**ZNFX1 (Zinc finger NFX1-type containing 1), Bos taurus**

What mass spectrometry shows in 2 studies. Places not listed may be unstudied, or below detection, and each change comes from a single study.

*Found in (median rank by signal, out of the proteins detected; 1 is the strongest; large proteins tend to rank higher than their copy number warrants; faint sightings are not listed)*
* MDBK cells (Bos taurus with Caprine alphaherpesvirus 1); no. 680 of 3100 (1 study)
* MDBK cells; no. 950 of 3100 (1 study)
* arcuate nucleus; no. 1600 of 4300 (1 study)